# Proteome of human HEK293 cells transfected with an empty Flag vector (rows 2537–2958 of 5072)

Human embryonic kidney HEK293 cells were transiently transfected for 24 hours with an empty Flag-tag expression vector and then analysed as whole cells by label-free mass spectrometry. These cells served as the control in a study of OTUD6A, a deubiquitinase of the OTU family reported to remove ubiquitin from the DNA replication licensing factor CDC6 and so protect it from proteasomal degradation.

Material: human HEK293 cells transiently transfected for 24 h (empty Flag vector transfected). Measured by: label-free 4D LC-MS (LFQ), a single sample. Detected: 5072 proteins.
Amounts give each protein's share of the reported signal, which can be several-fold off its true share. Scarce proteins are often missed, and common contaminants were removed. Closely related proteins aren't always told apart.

PPM1F, Protein phosphatase 1F [56 ppm]
TBL2, Transducin beta-like protein 2 [56 ppm]
TELO2, Telomere length regulation protein TEL2 homolog [56 ppm]
PRPSAP1, Phosphoribosyl pyrophosphate synthase-associated protein 1 [56 ppm]
NOL6, Nucleolar protein 6 [56 ppm]
THOC5, THO complex subunit 5 [56 ppm]
MRPS21, Small ribosomal subunit protein bS21m [56 ppm]
CEP164, Centrosomal protein of 164 kDa [56 ppm]
IMPDH1, Inosine-5'-monophosphate dehydrogenase 1 [56 ppm]
PTGES2, Prostaglandin E synthase 2 [56 ppm]
KLHL15, Kelch-like protein 15 [56 ppm]
RAB3GAP2, Rab3 GTPase-activating protein non-catalytic subunit [56 ppm]
DBT, Lipoamide acyltransferase component of branched-chain alpha-keto acid dehydrogenase complex, mitochondrial [56 ppm]
DDX49, Probable ATP-dependent RNA helicase DDX49 [56 ppm]
DCTD, Deoxycytidylate deaminase [56 ppm]
LRBA, Lipopolysaccharide-responsive and beige-like anchor protein [56 ppm]
APOL2, Apolipoprotein L2 [56 ppm]
RTF1, RNA polymerase-associated protein RTF1 homolog [56 ppm]
ATP6V1H, V-type proton ATPase subunit H [56 ppm]
PSAP, Prosaposin [56 ppm]
CMSS1, Protein CMSS1 [56 ppm]
GMDS, GDP-mannose 4,6 dehydratase [56 ppm]
THOC1, THO complex subunit 1 [56 ppm]
CWC15, Spliceosome-associated protein CWC15 homolog [56 ppm]
TBCC, Tubulin-specific chaperone C [56 ppm]
ABHD17B, Alpha/beta hydrolase domain-containing protein 17B [56 ppm]
MALT1, Mucosa-associated lymphoid tissue lymphoma translocation protein 1 [56 ppm]
VAMP7, Vesicle-associated membrane protein 7 [56 ppm]
WTAP, Pre-mRNA-splicing regulator WTAP [56 ppm]
RRAGA/RRAGB, Ras-related GTP-binding protein A [56 ppm]
EIF1B, Eukaryotic translation initiation factor 1b [56 ppm]
CNOT3, CCR4-NOT transcription complex subunit 3 [56 ppm]
HIP1R, Huntingtin-interacting protein 1-related protein [56 ppm]
AKAP9, A-kinase anchor protein 9 [56 ppm]
PRP4K, Serine/threonine-protein kinase PRP4 homolog [56 ppm]
NUP58, Nucleoporin p58/p45 [56 ppm]
DDX52, Probable ATP-dependent RNA helicase DDX52 [56 ppm]
DCAF13, DDB1- and CUL4-associated factor 13 [56 ppm]
CCDC22, Coiled-coil domain-containing protein 22 [56 ppm]
TXNRD2, Thioredoxin reductase 2, mitochondrial [55 ppm]
EXOC8, Exocyst complex component 8 [55 ppm]
LYRM7, Complex III assembly factor LYRM7 [55 ppm]
LACTB2, Endoribonuclease LACTB2 [55 ppm]
RP2, Protein XRP2 [55 ppm]
OTULIN, Ubiquitin thioesterase otulin [55 ppm]
ALG1, Chitobiosyldiphosphodolichol beta-mannosyltransferase [55 ppm]
PELO, Protein pelota homolog [55 ppm]
LRP1, Prolow-density lipoprotein receptor-related protein 1 [55 ppm]
CDC73, Parafibromin [55 ppm]
LCLAT1, Lysocardiolipin acyltransferase 1 [55 ppm]
HSD17B11, Estradiol 17-beta-dehydrogenase 11 [55 ppm]
UBE3A, Ubiquitin-protein ligase E3A [55 ppm]
UBA5, Ubiquitin-like modifier-activating enzyme 5 [55 ppm]
CFAP36, Cilia- and flagella-associated protein 36 [55 ppm]
SCRIB, Protein scribble homolog [55 ppm]
MBD3, Methyl-CpG-binding domain protein 3 [55 ppm]
ANKHD1, Ankyrin repeat and KH domain-containing protein 1 [55 ppm]
SLX9, Ribosome biogenesis protein SLX9 homolog [55 ppm]
NDUFB4, NADH dehydrogenase [ubiquinone] 1 beta subcomplex subunit 4 [55 ppm]
SASS6, Spindle assembly abnormal protein 6 homolog [55 ppm]
SURF6, Surfeit locus protein 6 [55 ppm]
NUP153, Nuclear pore complex protein Nup153 [55 ppm]
NME3, Nucleoside diphosphate kinase 3 [55 ppm]
POLR1B, DNA-directed RNA polymerase I subunit RPA2 [55 ppm]
TTC19, Tetratricopeptide repeat protein 19, mitochondrial [55 ppm]
DDRGK1, DDRGK domain-containing protein 1 [55 ppm]
SYMPK, Symplekin [55 ppm]
FHL3, Four and a half LIM domains protein 3 [55 ppm]
AIF1L, Allograft inflammatory factor 1-like [54 ppm]
TOR1AIP1, Torsin-1A-interacting protein 1 [54 ppm]
SOS1, Son of sevenless homolog 1 [54 ppm]
PALM, Paralemmin-1 [54 ppm]
LEMD2, LEM domain-containing protein 2 [54 ppm]
C12orf57, Protein C10 [54 ppm]
IFT27, Intraflagellar transport protein 27 homolog [54 ppm]
SUPT4H1, Transcription elongation factor SPT4 [54 ppm]
IPO11, Importin-11 [54 ppm]
ATP13A1, Endoplasmic reticulum transmembrane helix translocase [54 ppm]
SPART, Spartin [54 ppm]
UTP6, U3 small nucleolar RNA-associated protein 6 homolog [54 ppm]
HACL1, 2-hydroxyacyl-CoA lyase 1 [54 ppm]
MRPL48, Large ribosomal subunit protein mL48 [54 ppm]
JAM3, Junctional adhesion molecule C [54 ppm]
DBR1, Lariat debranching enzyme [54 ppm]
WIPF2, WAS/WASL-interacting protein family member 2 [54 ppm]
NUDT16L1, Tudor-interacting repair regulator protein [54 ppm]
LYN, Tyrosine-protein kinase Lyn [54 ppm]
POLR2L, DNA-directed RNA polymerases I, II, and III subunit RPABC5 [54 ppm]
NDUFB1, NADH dehydrogenase [ubiquinone] 1 beta subcomplex subunit 1 [54 ppm]
STAT3, Signal transducer and activator of transcription 3 [54 ppm]
LANCL2, LanC-like protein 2 [54 ppm]
SPR, Sepiapterin reductase [54 ppm]
LEMD3, Inner nuclear membrane protein Man1 [54 ppm]
OPA1, Dynamin-like GTPase OPA1, mitochondrial [54 ppm]
RBM17, Splicing factor 45 [54 ppm]
SCML2, Sex comb on midleg-like protein 2 [53 ppm]
RSRC2, Arginine/serine-rich coiled-coil protein 2 [53 ppm]
P4HA1, Prolyl 4-hydroxylase subunit alpha-1 [53 ppm]
ILK, Scaffold protein ILK [53 ppm]
AKT1S1, Proline-rich AKT1 substrate 1 [53 ppm]
TSEN34, tRNA-splicing endonuclease subunit Sen34 [53 ppm]
PDLIM7, PDZ and LIM domain protein 7 [53 ppm]
PCYT1A, Choline-phosphate cytidylyltransferase A [53 ppm]
TMBIM6, Bax inhibitor 1 [53 ppm]
IMP3, U3 small nucleolar ribonucleoprotein protein IMP3 [53 ppm]
ANKFY1, Rabankyrin-5 [53 ppm]
ZFPL1, Zinc finger protein-like 1 [53 ppm]
CDK5RAP3, CDK5 regulatory subunit-associated protein 3 [53 ppm]
PDLIM5, PDZ and LIM domain protein 5 [53 ppm]
MYO10, Unconventional myosin-X [53 ppm]
POLR2M, DNA-directed RNA polymerase II subunit GRINL1A, isoforms 4/5 [53 ppm]
WASHC5, WASH complex subunit 5 [53 ppm]
YY1, Transcriptional repressor protein YY1 [53 ppm]
SCCPDH, Saccharopine dehydrogenase-like oxidoreductase [53 ppm]
DIMT1, Dimethyladenosine transferase [53 ppm]
TMA16, Translation machinery-associated protein 16 [53 ppm]
HDGFL3, Hepatoma-derived growth factor-related protein 3 [53 ppm]
HELLS, Lymphoid-specific helicase [53 ppm]
ARHGEF2, Rho guanine nucleotide exchange factor 2 [53 ppm]
HEATR3, HEAT repeat-containing protein 3 [53 ppm]
MRPL27, Large ribosomal subunit protein bL27m [53 ppm]
RPS19BP1, Active regulator of SIRT1 [53 ppm]
TOM1L1, TOM1-like protein 1 [52 ppm]
HDDC2, 5'-deoxynucleotidase HDDC2 [52 ppm]
LSS, Lanosterol synthase [52 ppm]
NCDN, Neurochondrin [52 ppm]
AIFM2, Ferroptosis suppressor protein 1 [52 ppm]
ARFGAP2, ADP-ribosylation factor GTPase-activating protein 2 [52 ppm]
HAUS7, HAUS augmin-like complex subunit 7 [52 ppm]
MVB12A, Multivesicular body subunit 12A [52 ppm]
IWS1, Protein IWS1 homolog [52 ppm]
NVL, Nuclear valosin-containing protein-like [52 ppm]
PKN2, Serine/threonine-protein kinase N2 [52 ppm]
MRPL2, Large ribosomal subunit protein uL2m [52 ppm]
CAND2, Cullin-associated NEDD8-dissociated protein 2 [52 ppm]
RDH14, Retinol dehydrogenase 14 [52 ppm]
NELFA, Negative elongation factor A [52 ppm]
DNAJC10, DnaJ homolog subfamily C member 10 [52 ppm]
CHMP2B, Charged multivesicular body protein 2b [52 ppm]
AP1S1, AP-1 complex subunit sigma-1A [52 ppm]
FANCI, Fanconi anemia group I protein [52 ppm]
USP33, Ubiquitin carboxyl-terminal hydrolase 33 [52 ppm]
RNF113A, E3 ubiquitin-protein ligase RNF113A [52 ppm]
DLGAP5, Disks large-associated protein 5 [52 ppm]
ABCC1, Multidrug resistance-associated protein 1 [52 ppm]
COPRS, Coordinator of PRMT5 and differentiation stimulator [52 ppm]
SDF4, 45 kDa calcium-binding protein [52 ppm]
TTC4, Tetratricopeptide repeat protein 4 [52 ppm]
MTPAP, Poly(A) RNA polymerase, mitochondrial [52 ppm]
ESF1, ESF1 homolog [52 ppm]
MRPL3, Large ribosomal subunit protein uL3m [52 ppm]
DHRS7, Dehydrogenase/reductase SDR family member 7 [52 ppm]
SLC25A22, Mitochondrial glutamate carrier 1 [52 ppm]
NCSTN, Nicastrin [52 ppm]
LAMC1, Laminin subunit gamma-1 [51 ppm]
CPD, Carboxypeptidase D [51 ppm]
MAP1S, Microtubule-associated protein 1S [51 ppm]
MPRIP, Myosin phosphatase Rho-interacting protein [51 ppm]
IRF2BP1, Interferon regulatory factor 2-binding protein 1 [51 ppm]
MACF1, Microtubule-actin cross-linking factor 1, isoforms 1/2/3/4/5 [51 ppm]
SETD7, Histone-lysine N-methyltransferase SETD7 [51 ppm]
TMEM59, Transmembrane protein 59 [51 ppm]
VMA21, Vacuolar ATPase assembly integral membrane protein VMA21 [51 ppm]
GTF3C4, General transcription factor 3C polypeptide 4 [51 ppm]
ARMT1, Damage-control phosphatase ARMT1 [51 ppm]
NCAPD3, Condensin-2 complex subunit D3 [51 ppm]
ADO, 2-aminoethanethiol dioxygenase [51 ppm]
EEA1, Early endosome antigen 1 [51 ppm]
AGL, Glycogen debranching enzyme [51 ppm]
NDUFS5, NADH dehydrogenase [ubiquinone] iron-sulfur protein 5 [51 ppm]
TJP1, Tight junction protein 1 [51 ppm]
WNK1, Serine/threonine-protein kinase WNK1 [51 ppm]
OXA1L, Mitochondrial inner membrane protein OXA1L [51 ppm]
SYNJ2BP, Synaptojanin-2-binding protein [51 ppm]
POGLUT3, Protein O-glucosyltransferase 3 [51 ppm]
ATXN2, Ataxin-2 [51 ppm]
MFF, Mitochondrial fission factor [51 ppm]
GABPA, GA-binding protein alpha chain [51 ppm]
CD99, CD99 antigen [51 ppm]
VASP, Vasodilator-stimulated phosphoprotein [51 ppm]
IMP4, U3 small nucleolar ribonucleoprotein protein IMP4 [51 ppm]
CA8, Carbonic anhydrase-related protein [51 ppm]
TOX4, TOX high mobility group box family member 4 [50 ppm]
ATL2, Atlastin-2 [50 ppm]
GALE, UDP-glucose 4-epimerase [50 ppm]
ARMC1, Armadillo repeat-containing protein 1 [50 ppm]
MRPL9, Large ribosomal subunit protein bL9m [50 ppm]
NAA25, N-alpha-acetyltransferase 25, NatB auxiliary subunit [50 ppm]
PTPRF, Receptor-type tyrosine-protein phosphatase F [50 ppm]
GPT2, Alanine aminotransferase 2 [50 ppm]
TMTC3, Protein O-mannosyl-transferase TMTC3 [50 ppm]
CTR9, RNA polymerase-associated protein CTR9 homolog [50 ppm]
LZIC, Protein LZIC [50 ppm]
TPP2, Tripeptidyl-peptidase 2 [50 ppm]
TMEM192, Transmembrane protein 192 [50 ppm]
TLE3, Transducin-like enhancer protein 3 [50 ppm]
GEMIN7, Gem-associated protein 7 [50 ppm]
RETSAT, All-trans-retinol 13,14-reductase [50 ppm]
TMEM9, Proton-transporting V-type ATPase complex assembly regulator TMEM9 [50 ppm]
ZPR1, Zinc finger protein ZPR1 [50 ppm]
PLCG1, 1-phosphatidylinositol 4,5-bisphosphate phosphodiesterase gamma-1 [50 ppm]
CLN6, Ceroid-lipofuscinosis neuronal protein 6 [50 ppm]
DCAF16, DDB1- and CUL4-associated factor 16 [50 ppm]
HTRA2, Serine protease HTRA2, mitochondrial [50 ppm]
FCF1, rRNA-processing protein FCF1 homolog [50 ppm]
ARFGAP3, ADP-ribosylation factor GTPase-activating protein 3 [50 ppm]
SDHAF2, Succinate dehydrogenase assembly factor 2, mitochondrial [50 ppm]
RRAGC, Ras-related GTP-binding protein C [50 ppm]
TUBB3, Tubulin beta-3 chain [50 ppm]
PTPN23, Tyrosine-protein phosphatase non-receptor type 23 [50 ppm]
RGS10, Regulator of G-protein signaling 10 [50 ppm]
CD99L2, CD99 antigen-like protein 2 [50 ppm]
HSPB8, Heat shock protein beta-8 [50 ppm]
CCNK, Cyclin-K [50 ppm]
UBQLN4, Ubiquilin-4 [50 ppm]
PTPN2, Tyrosine-protein phosphatase non-receptor type 2 [50 ppm]
PDE12, 2',5'-phosphodiesterase 12 [50 ppm]
SUMF2, Inactive C-alpha-formylglycine-generating enzyme 2 [50 ppm]
TST, Thiosulfate sulfurtransferase [49 ppm]
PTPMT1, Phosphatidylglycerophosphatase and protein-tyrosine phosphatase 1 [49 ppm]
TMEM165, Putative divalent cation/proton antiporter TMEM165 [49 ppm]
PKP2, Plakophilin-2 [49 ppm]
METTL2B/METTL2A, tRNA N(3)-cytidine methyltransferase METTL2B [49 ppm]
LIG3, DNA ligase 3 [49 ppm]
UFSP2, Ufm1-specific protease 2 [49 ppm]
KCTD5, BTB/POZ domain-containing protein KCTD5 [49 ppm]
BROX, BRO1 domain-containing protein BROX [49 ppm]
IRGQ, Immunity-related GTPase family Q protein [49 ppm]
LRRC8C, Volume-regulated anion channel subunit LRRC8C [49 ppm]
CXADR, Coxsackievirus and adenovirus receptor [49 ppm]
SPC24, Kinetochore protein Spc24 [49 ppm]
CAMK2D, Calcium/calmodulin-dependent protein kinase type II subunit delta [49 ppm]
TRIP4, Activating signal cointegrator 1 [49 ppm]
ISY1, Pre-mRNA-splicing factor ISY1 homolog [49 ppm]
NKRF, NF-kappa-B-repressing factor [49 ppm]
ACOX1, Peroxisomal acyl-coenzyme A oxidase 1 [49 ppm]
PPWD1, Peptidylprolyl isomerase domain and WD repeat-containing protein 1 [49 ppm]
YAP1, Transcriptional coactivator YAP1 [49 ppm]
ANKRD17, Ankyrin repeat domain-containing protein 17 [49 ppm]
LEO1, RNA polymerase-associated protein LEO1 [49 ppm]
CNPY3, Protein canopy homolog 3 [49 ppm]
SMPD4, Sphingomyelin phosphodiesterase 4 [49 ppm]
B4GAT1, Beta-1,4-glucuronyltransferase 1 [49 ppm]
NDUFA12, NADH dehydrogenase [ubiquinone] 1 alpha subcomplex subunit 12 [49 ppm]
SEL1L, Protein sel-1 homolog 1 [49 ppm]
NFYC, Nuclear transcription factor Y subunit gamma [49 ppm]
MRPL14, Large ribosomal subunit protein uL14m [49 ppm]
COL6A1, Collagen alpha-1(VI) chain [49 ppm]
P3H1, Prolyl 3-hydroxylase 1 [49 ppm]
FADD, FAS-associated death domain protein [49 ppm]
SIN3A, Paired amphipathic helix protein Sin3a [49 ppm]
HSPA13, Heat shock 70 kDa protein 13 [48 ppm]
CUTC, Copper homeostasis protein cutC homolog [48 ppm]
ZC3H11A, Zinc finger CCCH domain-containing protein 11A [48 ppm]
TMEM214, Transmembrane protein 214 [48 ppm]
YTHDC1, YTH domain-containing protein 1 [48 ppm]
FADS2, Acyl-CoA 6-desaturase [48 ppm]
RAP1GDS1, Rap1 GTPase-GDP dissociation stimulator 1 [48 ppm]
CPSF2, Cleavage and polyadenylation specificity factor subunit 2 [48 ppm]
DHX8, ATP-dependent RNA helicase DHX8 [48 ppm]
CTNNB1, Catenin beta-1 [48 ppm]
SH3GLB2, Endophilin-B2 [48 ppm]
NECTIN2, Nectin-2 [48 ppm]
SRA1, Steroid receptor RNA activator 1 [48 ppm]
TKFC, Triokinase/FMN cyclase [48 ppm]
TP53I11, Tumor protein p53-inducible protein 11 [48 ppm]
PLPBP, Pyridoxal phosphate homeostasis protein [48 ppm]
GFER, FAD-linked sulfhydryl oxidase ALR [48 ppm]
NUDCD1, NudC domain-containing protein 1 [48 ppm]
UBR5, E3 ubiquitin-protein ligase UBR5 [48 ppm]
CCDC50, Coiled-coil domain-containing protein 50 [48 ppm]
TSEN15, tRNA-splicing endonuclease subunit Sen15 [48 ppm]
PLS1, Plastin-1 [48 ppm]
ATG4B, Cysteine protease ATG4B [48 ppm]
TRUB1, Pseudouridylate synthase TRUB1 [48 ppm]
NCBP3, Nuclear cap-binding protein subunit 3 [48 ppm]
CTSZ, Cathepsin Z [48 ppm]
MPC2, Mitochondrial pyruvate carrier 2 [48 ppm]
CHMP4A, Charged multivesicular body protein 4a [48 ppm]
SQLE, Squalene monooxygenase [48 ppm]
DNAJC2, DnaJ homolog subfamily C member 2 [48 ppm]
MPDU1, Mannose-P-dolichol utilization defect 1 protein [48 ppm]
TIMM17B, Mitochondrial import inner membrane translocase subunit Tim17-B [47 ppm]
PRRC1, Protein PRRC1 [47 ppm]
EXOC3, Exocyst complex component 3 [47 ppm]
SLC1A4, Neutral amino acid transporter A [47 ppm]
SDF2L1, Stromal cell-derived factor 2-like protein 1 [47 ppm]
OGA, Protein O-GlcNAcase [47 ppm]
DLG1, Disks large homolog 1 [47 ppm]
ALG9, Alpha-1,2-mannosyltransferase ALG9 [47 ppm]
CHM, Rab proteins geranylgeranyltransferase component A 1 [47 ppm]
DVL2, Segment polarity protein dishevelled homolog DVL-2 [47 ppm]
HS2ST1, Heparan sulfate 2-O-sulfotransferase 1 [47 ppm]
YME1L1, ATP-dependent zinc metalloprotease YME1L1 [47 ppm]
RNMT, mRNA cap guanine-N(7) methyltransferase [47 ppm]
CTSB, Cathepsin B [47 ppm]
ERCC4, DNA repair endonuclease XPF [47 ppm]
CTSC, Dipeptidyl peptidase 1 [47 ppm]
WDR74, WD repeat-containing protein 74 [47 ppm]
RGPD3, RanBP2-like and GRIP domain-containing protein 3 [47 ppm]
GOLGA7, Golgin subfamily A member 7 [47 ppm]
RHOB, Rho-related GTP-binding protein RhoB [47 ppm]
PI4K2A, Phosphatidylinositol 4-kinase type 2-alpha [47 ppm]
AUP1, Lipid droplet-regulating VLDL assembly factor AUP1 [47 ppm]
DPH5, Diphthine methyl ester synthase [47 ppm]
MRPL55, Large ribosomal subunit protein mL55 [47 ppm]
NFS1, Cysteine desulfurase [47 ppm]
CCDC134, Coiled-coil domain-containing protein 134 [47 ppm]
ADPGK, ADP-dependent glucokinase [47 ppm]
RIDA, 2-iminobutanoate/2-iminopropanoate deaminase [47 ppm]
ASPSCR1, Tether containing UBX domain for GLUT4 [47 ppm]
APOBEC3B/APOBEC3D, DNA dC->dU-editing enzyme APOBEC-3B [47 ppm]
LRRFIP1, Leucine-rich repeat flightless-interacting protein 1 [47 ppm]
L2HGDH, L-2-hydroxyglutarate dehydrogenase, mitochondrial [47 ppm]
QTRT2, Queuine tRNA-ribosyltransferase accessory subunit 2 [47 ppm]
RNF40, E3 ubiquitin-protein ligase BRE1B [47 ppm]
QSOX2, Sulfhydryl oxidase 2 [47 ppm]
PAM16, Mitochondrial import inner membrane translocase subunit TIM16 [47 ppm]
RNF121, E3 ubiquitin ligase RNF121 [47 ppm]
CDCA8, Borealin [46 ppm]
GINS1, DNA replication complex GINS protein PSF1 [46 ppm]
STAM, Signal transducing adapter molecule 1 [46 ppm]
TOR1A, Torsin-1A [46 ppm]
PRKRA, Interferon-inducible double-stranded RNA-dependent protein kinase activator A [46 ppm]
MRPL1, Large ribosomal subunit protein uL1m [46 ppm]
APPL1, DCC-interacting protein 13-alpha [46 ppm]
VPS4A, Vacuolar protein sorting-associated protein 4A [46 ppm]
GRN, Progranulin [46 ppm]
POP7, Ribonuclease P protein subunit p20 [46 ppm]
KDM3B, Lysine-specific demethylase 3B [46 ppm]
PSME4, Proteasome activator complex subunit 4 [46 ppm]
PPP2R5C, Serine/threonine-protein phosphatase 2A 56 kDa regulatory subunit gamma isoform [46 ppm]
MYO1C, Unconventional myosin-Ic [46 ppm]
MRPL58, Large ribosomal subunit protein mL62 [46 ppm]
NECAP2, Adaptin ear-binding coat-associated protein 2 [46 ppm]
RDH11, Retinol dehydrogenase 11 [46 ppm]
XAB2, Pre-mRNA-splicing factor SYF1 [46 ppm]
MRPL16, Large ribosomal subunit protein uL16m [46 ppm]
LXN, Latexin [46 ppm]
PPIG, Peptidyl-prolyl cis-trans isomerase G [46 ppm]
CHMP1B, Charged multivesicular body protein 1b [46 ppm]
OGFOD1, Prolyl 3-hydroxylase OGFOD1 [46 ppm]
GMPR2, GMP reductase 2 [46 ppm]
AKAP13, A-kinase anchor protein 13 [46 ppm]
DNAJC11, DnaJ homolog subfamily C member 11 [46 ppm]
B3GAT3, Galactosylgalactosylxylosylprotein 3-beta-glucuronosyltransferase 3 [46 ppm]
EMB, Embigin [46 ppm]
DLG3, Disks large homolog 3 [46 ppm]
TOR3A, Torsin-3A [46 ppm]
NAGK, N-acetyl-D-glucosamine kinase [46 ppm]
PLXNB2, Plexin-B2 [45 ppm]
STEEP1, STING ER exit protein [45 ppm]
RSBN1L, Lysine-specific demethylase RSBN1L [45 ppm]
ARFIP1, Arfaptin-1 [45 ppm]
RACGAP1, Rac GTPase-activating protein 1 [45 ppm]
BRCC3, Lys-63-specific deubiquitinase BRCC36 [45 ppm]
DCAKD, Dephospho-CoA kinase domain-containing protein [45 ppm]
PHAX, Phosphorylated adapter RNA export protein [45 ppm]
ARFGEF1, Brefeldin A-inhibited guanine nucleotide-exchange protein 1 [45 ppm]
MGMT, Methylated-DNA--protein-cysteine methyltransferase [45 ppm]
AGPAT2, 1-acyl-sn-glycerol-3-phosphate acyltransferase beta [45 ppm]
PSPH, Phosphoserine phosphatase [45 ppm]
MVD, Diphosphomevalonate decarboxylase [45 ppm]
TMT1A, Thiol S-methyltransferase TMT1A [45 ppm]
RIF1, Telomere-associated protein RIF1 [45 ppm]
EIF4A2, Eukaryotic initiation factor 4A-II [45 ppm]
DUSP12, Dual specificity protein phosphatase 12 [45 ppm]
SKP2, S-phase kinase-associated protein 2 [45 ppm]
DUS3L, tRNA-dihydrouridine(47) synthase [NAD(P)(+)]-like [45 ppm]
OSBPL2, Oxysterol-binding protein-related protein 2 [45 ppm]
VPS51, Vacuolar protein sorting-associated protein 51 homolog [45 ppm]
KLC4, Kinesin light chain 4 [45 ppm]
UTP3, Something about silencing protein 10 [45 ppm]
DNAJC19, Mitochondrial import inner membrane translocase subunit TIM14 [45 ppm]
BUB1B, Mitotic checkpoint serine/threonine-protein kinase BUB1 beta [45 ppm]
AGPAT1, 1-acyl-sn-glycerol-3-phosphate acyltransferase alpha [45 ppm]
WDR41, WD repeat-containing protein 41 [45 ppm]
UTP23, rRNA-processing protein UTP23 homolog [45 ppm]
PARD3, Partitioning defective 3 homolog [44 ppm]
CSTF2T, Cleavage stimulation factor subunit 2 tau variant [44 ppm]
PPM1A, Protein phosphatase 1A [44 ppm]
EXOC6, Exocyst complex component 6 [44 ppm]
CASP3, Caspase-3 [44 ppm]
UBE2H, Ubiquitin-conjugating enzyme E2 H [44 ppm]
AFDN, Afadin [44 ppm]
HCCS, Holocytochrome c-type synthase [44 ppm]
FERMT2, Fermitin family homolog 2 [44 ppm]
NDUFB3, NADH dehydrogenase [ubiquinone] 1 beta subcomplex subunit 3 [44 ppm]
KIF13B, Kinesin-like protein KIF13B [44 ppm]
SLC44A1, Choline transporter-like protein 1 [44 ppm]
CALCOCO2, Calcium-binding and coiled-coil domain-containing protein 2 [44 ppm]
MRPS15, Small ribosomal subunit protein uS15m [44 ppm]
ZNF346, Zinc finger protein 346 [44 ppm]
PPP1R2/PPP1R2B, Protein phosphatase inhibitor 2 [44 ppm]
CTCF, Transcriptional repressor CTCF [44 ppm]
CDC16, Cell division cycle protein 16 homolog [44 ppm]
TJP2, Tight junction protein 2 [44 ppm]
KYAT3, Kynurenine--oxoglutarate transaminase 3 [44 ppm]
SLC27A4, Long-chain fatty acid transport protein 4 [44 ppm]
ENTR1, Endosome-associated-trafficking regulator 1 [44 ppm]
PPP1R9B, Neurabin-2 [44 ppm]
NIF3L1, NIF3-like protein 1 [44 ppm]
SOAT1, Sterol O-acyltransferase 1 [44 ppm]
TPP1, Tripeptidyl-peptidase 1 [44 ppm]
SPNS1, Protein spinster homolog 1 [44 ppm]
RBM27, RNA-binding protein 27 [44 ppm]
C11orf54, Ester hydrolase C11orf54 [44 ppm]
RBM33, RNA-binding protein 33 [44 ppm]
SPC25, Kinetochore protein Spc25 [44 ppm]
POLE2, DNA polymerase epsilon subunit 2 [44 ppm]
FBXO7, F-box only protein 7 [44 ppm]
VTI1B, Vesicle transport through interaction with t-SNAREs homolog 1B [44 ppm]
MIA3, Transport and Golgi organization protein 1 homolog [44 ppm]
UBAP2, Ubiquitin-associated protein 2 [44 ppm]
SYVN1, E3 ubiquitin-protein ligase synoviolin [44 ppm]
DDB2, DNA damage-binding protein 2 [44 ppm]
PEX5, Peroxisomal targeting signal 1 receptor [44 ppm]
HOOK1, Protein Hook homolog 1 [44 ppm]
VPS25, Vacuolar protein-sorting-associated protein 25 [43 ppm]
CLPX, ATP-dependent clpX-like chaperone, mitochondrial [43 ppm]
MAPK9, Mitogen-activated protein kinase 9 [43 ppm]
NIPBL, Nipped-B-like protein [43 ppm]